## Membrane-fraction proteome of the brain in young female mice carrying human APOE3 knock-in (rows 1–239 of 3830)

Brain hemispheres from 3-month-old female mice were split into a soluble fraction and a washed membrane pellet, and the membrane pellet was profiled by label-free data-independent acquisition. In these mice the mouse Apoe gene is replaced by human APOE3, the common allele that carries average Alzheimer's disease risk and is the reference for the higher-risk APOE4 and lower-risk APOE2. The animals were part of a heavy-water labelling study of protein turnover, and these samples come from the first days of labelling.

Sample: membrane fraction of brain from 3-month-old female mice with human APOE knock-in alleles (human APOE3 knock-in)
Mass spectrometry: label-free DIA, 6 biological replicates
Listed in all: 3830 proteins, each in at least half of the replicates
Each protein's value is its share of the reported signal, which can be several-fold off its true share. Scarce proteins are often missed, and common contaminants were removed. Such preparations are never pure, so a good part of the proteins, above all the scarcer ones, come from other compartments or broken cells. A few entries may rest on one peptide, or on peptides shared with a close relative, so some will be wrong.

H2bc7: 29000 ppm, usual location: nucleus and chromosome; Mbp: 29000 ppm, usual location: myelin membrane and cytoplasm; H4c1: 29000 ppm, usual location: nucleus and chromosome; Plp1: 22000 ppm, usual location: cell membrane and myelin membrane; Atp1a3: 20000 ppm, usual location: cell membrane; Tubb4a: 19000 ppm, usual location: cytoplasm and cytoskeleton; Actb: 17000 ppm, usual location: cytoplasm and cytoskeleton; Tuba3a: 16000 ppm, usual location: cytoplasm and cytoskeleton; Tubb3: 15000 ppm, usual location: cytoplasm and cytoskeleton; H2ac21: 12000 ppm, usual location: nucleus and chromosome; Atp5f1b: 12000 ppm, usual location: mitochondrion; Atp5f1a: 12000 ppm, usual location: mitochondrion and cell membrane; H2ac4: 11000 ppm, usual location: nucleus and chromosome; Mtco2: 8000 ppm, usual location: mitochondrion; Camk2a: 7900 ppm, usual location: cytoplasm and synapse; Atp1a2: 7700 ppm, usual location: membrane and cell membrane.
Gnao1: 7700 ppm, usual location: cell membrane and membrane; Slc25a4: 7000 ppm, usual location: mitochondrion and membrane; Tuba1b: 6600 ppm, seen in 3 of 6, usual location: cytoplasm and cytoskeleton; Slc25a3: 6000 ppm, usual location: mitochondrion; Slc25a5: 5900 ppm, usual location: mitochondrion and membrane; Atp1b1: 5600 ppm, usual location: cell membrane and apical cell membrane; Cnp: 5400 ppm, usual location: membrane and melanosome; H1-4: 4900 ppm, usual location: nucleus and chromosome; Slc1a2: 4700 ppm, usual location: cell membrane; Stxbp1: 4600 ppm, usual location: cytoplasm and cytosol; Thy1: 4600 ppm, usual location: cell membrane; Atp1a1: 4500 ppm, usual location: cell membrane and basolateral cell membrane; Gapdh: 4500 ppm, usual location: cytoplasm and cytosol; Calm1: 4400 ppm, usual location: cytoplasm and cytoskeleton; Mdh2: 4400 ppm, usual location: mitochondrion; Tuba1c: 4400 ppm, usual location: cytoplasm and cytoskeleton.
Nefl: 4300 ppm, usual location: cell projection and axon; Tubb2a: 4000 ppm, usual location: cytoplasm and cytoskeleton; Tuba4a: 4000 ppm, usual location: cytoplasm and cytoskeleton; Mog: 3800 ppm, usual location: membrane; Atp5po: 3500 ppm, usual location: mitochondrion; Hspa8: 3400 ppm, usual location: cytoplasm and melanosome; H1-3: 3400 ppm, usual location: nucleus and chromosome; Rab3a: 3200 ppm, usual location: cytoplasm and cytosol; Cox5a: 3200 ppm, usual location: mitochondrion; Vdac1: 3100 ppm, usual location: mitochondrion and cell membrane; Tubb5: 3000 ppm, usual location: cytoplasm and cytoskeleton; Vsnl1: 3000 ppm; Nefm: 3000 ppm, usual location: cytoplasm and cytoskeleton; Syp: 2900 ppm, usual location: cytoplasmic vesicle and secretory vesicle; Cox4i1: 2900 ppm, usual location: mitochondrion; Ywhae: 2700 ppm, usual location: nucleus and cytoplasm.
Ndufa4: 2700 ppm, usual location: mitochondrion; Ina: 2700 ppm; H2ac20: 2700 ppm, seen in 3 of 6, usual location: nucleus and chromosome; Atp5mf: 2600 ppm, usual location: mitochondrion; Stx1b: 2600 ppm, usual location: membrane; Ckb: 2600 ppm, usual location: cytoplasm and cytosol; Vdac3: 2500 ppm, usual location: mitochondrion and membrane; Vdac2: 2500 ppm, usual location: mitochondrion and membrane; Cs: 2500 ppm, usual location: mitochondrion; Gnb1: 2400 ppm; Sptan1: 2400 ppm, usual location: cytoplasm and cytoskeleton; Syn1: 2400 ppm, usual location: synapse and Golgi; Syt1: 2400 ppm, usual location: cytoplasmic vesicle and secretory vesicle membrane; Eef1a2: 2400 ppm, usual location: endoplasmic reticulum; Got2: 2300 ppm, usual location: mitochondrion and cell membrane; Dnm1: 2300 ppm, usual location: cell membrane and membrane.
Cntn1: 2300 ppm, usual location: cell membrane; Hbb-b1: 2300 ppm; Atp5mg: 2200 ppm, usual location: mitochondrion; Ppia: 2200 ppm, usual location: cytoplasm and secreted; Hspe1: 2100 ppm, usual location: mitochondrion; Syngr1: 2100 ppm, usual location: cytoplasmic vesicle and secretory vesicle; Uqcrc1: 2100 ppm, usual location: mitochondrion; Hnrnpa2b1: 2000 ppm, usual location: nucleus and nucleoplasm; Cltc: 1900 ppm, usual location: cytoplasmic vesicle membrane and membrane; Nsf: 1900 ppm, usual location: cytoplasm; Aco2: 1900 ppm, usual location: mitochondrion; Uqcrc2: 1900 ppm, usual location: mitochondrion; Hk1: 1900 ppm, usual location: mitochondrion and cytoplasm; Snap25: 1800 ppm, usual location: cytoplasm and perinuclear region; Slc6a11: 1800 ppm, usual location: cell membrane; Hpca: 1800 ppm, usual location: cytoplasm and cytosol.
Septin7: 1800 ppm, usual location: cytoplasm and chromosome; Slc1a3: 1800 ppm, usual location: cell membrane; Hspa1l: 1800 ppm; Ywhaz: 1800 ppm, usual location: cytoplasm and melanosome; Atp5pb: 1800 ppm, usual location: mitochondrion; Ndufs1: 1800 ppm, usual location: mitochondrion; Cyc1: 1700 ppm, usual location: mitochondrion; Mdh1: 1700 ppm, usual location: cytoplasm and cytosol; Ckmt1: 1700 ppm, usual location: mitochondrion; Dpysl2: 1700 ppm, usual location: cytoplasm and cytosol; Rac1: 1700 ppm, usual location: cell membrane and melanosome; Mag: 1700 ppm, usual location: cell membrane and membrane raft; Gpm6a: 1700 ppm, usual location: cell membrane and cell projection; Atp6v0d1: 1700 ppm, usual location: membrane and lysosome; Syngr3: 1700 ppm, usual location: cytoplasmic vesicle and secretory vesicle; Cox5b: 1600 ppm, usual location: mitochondrion.
Ncam1: 1600 ppm, usual location: cell membrane; H1-5: 1600 ppm, usual location: nucleus and chromosome; Syn2: 1600 ppm, usual location: synapse; Atp5f1c: 1600 ppm, usual location: mitochondrion; Rtn3: 1600 ppm, usual location: endoplasmic reticulum and Golgi; Aldoa: 1600 ppm, usual location: cytoplasm and myofibril; Tuba8: 1600 ppm, usual location: cytoplasm and cytoskeleton; Atp6v1a: 1600 ppm, usual location: cytoplasm and cytosol; Slc25a12: 1600 ppm, usual location: mitochondrion; Ap2m1: 1500 ppm, usual location: cell membrane and membrane; Uqcrb: 1500 ppm, usual location: mitochondrion; Immt: 1500 ppm, usual location: mitochondrion; Dlst: 1500 ppm, usual location: mitochondrion and nucleus; Sirt2: 1500 ppm, usual location: nucleus and cytoplasm; Tubb4b: 1500 ppm, usual location: cytoplasm and cytoskeleton; Tubb6: 1500 ppm, usual location: cytoplasm and cytoskeleton.
Atp4a: 1500 ppm, usual location: apical cell membrane; Gfap: 1500 ppm, usual location: cytoplasm; Basp1: 1500 ppm, usual location: cell membrane and cell projection; Atp1b2: 1400 ppm, usual location: cell membrane; Gnai1: 1400 ppm, usual location: nucleus and cytoplasm; Nptn: 1400 ppm, usual location: cell membrane and postsynaptic density; Pdha1: 1400 ppm, usual location: mitochondrion; Hspd1: 1400 ppm, usual location: mitochondrion; Atp6v1b2: 1400 ppm, usual location: apical cell membrane and melanosome; Atp5pd: 1400 ppm, usual location: mitochondrion; Sptbn1: 1400 ppm, usual location: cytoplasm and cytoskeleton; Slc25a11: 1400 ppm, usual location: mitochondrion; Cox6b1: 1400 ppm, usual location: mitochondrion; Idh3a: 1400 ppm, usual location: mitochondrion; Hsp90ab1: 1400 ppm, usual location: cytoplasm and melanosome; Pdhb: 1400 ppm, usual location: mitochondrion.
Vamp2: 1300 ppm, usual location: cytoplasmic vesicle and secretory vesicle; Nefh: 1300 ppm, usual location: cytoplasm and cytoskeleton; Mapt: 1300 ppm, usual location: cytoplasm and cytosol; Bdh1: 1300 ppm, usual location: mitochondrion; Atp6v0a1: 1300 ppm, usual location: cytoplasmic vesicle and clathrin-coated vesicle membrane; Pkm: 1200 ppm, usual location: cytoplasm and nucleus; Prdx5: 1200 ppm, usual location: mitochondrion and cytoplasm; Atp6v1e1: 1200 ppm, usual location: apical cell membrane and cytoplasmic vesicle; Ppp3ca: 1200 ppm, usual location: cytoplasm and cell membrane; Hnrnpa3: 1200 ppm, usual location: nucleus; Ywhag: 1200 ppm, usual location: cytoplasm and cytosol; Sfxn3: 1200 ppm, usual location: mitochondrion; Ndufa13: 1200 ppm, usual location: mitochondrion and nucleus; Ndufs3: 1200 ppm, usual location: mitochondrion; Rab1a: 1200 ppm, usual location: Golgi and endoplasmic reticulum; Gnai2: 1200 ppm, usual location: cytoplasm and cytoskeleton.
Rap1b: 1200 ppm, usual location: cell membrane and cytoplasm; Atp2b2: 1100 ppm, usual location: cell membrane and apical cell membrane; Sdhb: 1100 ppm, usual location: mitochondrion; Camk2b: 1100 ppm, usual location: cytoplasm and cytoskeleton; Tppp: 1100 ppm, usual location: Golgi and cytoplasm; H1-2: 1100 ppm, seen in 3 of 6, usual location: nucleus and chromosome; Syt5: 1100 ppm, usual location: cytoplasmic vesicle and secretory vesicle; Dlat: 1100 ppm, usual location: mitochondrion; Macroh2a1: 1100 ppm, usual location: nucleus and chromosome; Map1a: 1100 ppm, usual location: cytoplasm and cytoskeleton; Trio: 1100 ppm, usual location: cytoplasm and cell projection; Hnrnpc: 1100 ppm, usual location: nucleus; Ldhb: 1100 ppm, usual location: cytoplasm and mitochondrion; Glud1: 1100 ppm, usual location: mitochondrion and endoplasmic reticulum; Ndufv2: 1100 ppm, usual location: mitochondrion; Omg: 1100 ppm, usual location: cell membrane.
Hk2: 1100 ppm, usual location: mitochondrion and cytoplasm; Gpm6b: 1100 ppm, usual location: membrane and cell membrane; Slc3a2: 1000 ppm, usual location: apical cell membrane and cell membrane; Eno1: 990 ppm, usual location: cytoplasm and cell membrane; Sod2: 990 ppm, usual location: mitochondrion; Atp2b1: 980 ppm, usual location: cell membrane and basolateral cell membrane; Ogdh: 980 ppm, usual location: mitochondrion and nucleus; Vim: 970 ppm, usual location: cytoplasm and cytoskeleton; Uqcrfs1: 970 ppm, usual location: mitochondrion; Dld: 970 ppm, usual location: mitochondrion and nucleus; H1-0: 960 ppm, usual location: nucleus and chromosome; Cycs: 940 ppm, usual location: mitochondrion; Hba: 940 ppm; Mal2: 930 ppm, usual location: cell membrane and apical cell membrane; Phb1: 920 ppm, usual location: mitochondrion and nucleus; Atp2b4: 890 ppm, usual location: membrane and cell projection.
Ndufb3: 890 ppm, usual location: mitochondrion; Slc12a5: 880 ppm, usual location: cell membrane and cell projection; Ndufs7: 880 ppm, usual location: mitochondrion; Ntm: 880 ppm, usual location: cell membrane; Ndufb8: 870 ppm, usual location: mitochondrion; Map6: 870 ppm, usual location: cytoplasm and cytoskeleton; Cisd1: 860 ppm, usual location: mitochondrion; Ndufb10: 860 ppm, usual location: mitochondrion; Acat1: 850 ppm, usual location: mitochondrion; Ncald: 850 ppm; Arf3: 840 ppm, usual location: Golgi and cytoplasm; Tnr: 840 ppm, usual location: secreted and extracellular space; Ndufa8: 840 ppm, usual location: mitochondrion; Arglu1: 840 ppm, usual location: nucleus and chromosome; Ndufa12: 830 ppm, usual location: mitochondrion; Ap2a1: 830 ppm, usual location: cell membrane and membrane.
Map1lc3b: 820 ppm, usual location: cytoplasmic vesicle and autophagosome membrane; Auh: 820 ppm, usual location: mitochondrion; Cyb5b: 820 ppm, usual location: mitochondrion; Cadm3: 810 ppm, usual location: cell membrane and cell junction; Ndufc2: 810 ppm, usual location: mitochondrion; Glul: 800 ppm, usual location: cytoplasm and cytosol; Ndufb6: 800 ppm, usual location: mitochondrion; Septin5: 790 ppm, usual location: cytoplasm and cytoskeleton; Napa: 790 ppm, usual location: cell membrane; Ap2a2: 790 ppm, usual location: cell membrane and membrane; Hnrnpk: 790 ppm, usual location: cytoplasm and nucleus; Atp12a: 780 ppm, usual location: apical cell membrane; Ndufa10: 780 ppm, usual location: mitochondrion; Slc6a1: 780 ppm, usual location: cell membrane and presynapse; Phb2: 780 ppm, usual location: mitochondrion and cytoplasm; Myh14: 770 ppm.
Ndufb5: 770 ppm, usual location: mitochondrion; Ndufs8: 760 ppm, usual location: mitochondrion; Hspa9: 750 ppm, usual location: mitochondrion and nucleus; Napb: 750 ppm, usual location: membrane; Ndufs4: 750 ppm, usual location: mitochondrion; Rab10: 740 ppm, usual location: cytoplasmic vesicle membrane and Golgi; Sh3gl2: 740 ppm, usual location: cytoplasm and membrane; Fh: 730 ppm, usual location: mitochondrion and cytoplasm; Hsp90aa1: 730 ppm, usual location: nucleus and cytoplasm; Vps13c: 720 ppm, usual location: mitochondrion and lipid droplet; Got1: 720 ppm, usual location: cytoplasm; Slc4a4: 720 ppm, usual location: basolateral cell membrane and cell membrane; Nme1: 710 ppm, usual location: cytoplasm and nucleus; Capza2: 710 ppm; Uqcrq: 710 ppm, usual location: mitochondrion; Slc17a7: 710 ppm, usual location: cytoplasmic vesicle and secretory vesicle.
Ndufa9: 700 ppm, usual location: mitochondrion; Cd47: 700 ppm, usual location: cell membrane; Sdha: 700 ppm, usual location: mitochondrion; Rtn4: 700 ppm, usual location: endoplasmic reticulum and cell membrane; Pgrmc1: 690 ppm, usual location: microsome membrane and endoplasmic reticulum; Gnaq: 690 ppm, usual location: cell membrane and Golgi; Ndufv1: 690 ppm, usual location: mitochondrion; Nipsnap1: 690 ppm, usual location: mitochondrion; Abat: 690 ppm, usual location: mitochondrion; Ap2b1: 690 ppm, usual location: cell membrane and membrane; Slc25a22: 680 ppm, usual location: mitochondrion; Rab5a: 680 ppm, usual location: cell membrane and early endosome membrane; Ndufs2: 680 ppm, usual location: mitochondrion; Hnrnpu: 680 ppm, usual location: nucleus and chromosome; Rala: 670 ppm, usual location: cell membrane and cleavage furrow.

Myelin proteins (myelin basic protein, proteolipid protein, CNPase, MOG), Na+/K+-ATPase subunits, tubulins and mitochondrial inner-membrane proteins such as ATP synthase and ADP/ATP translocases rank highest, as expected for a brain membrane pellet. Core histones are also near the top, which shows the pellet also contains nuclei and chromatin, not only membranes.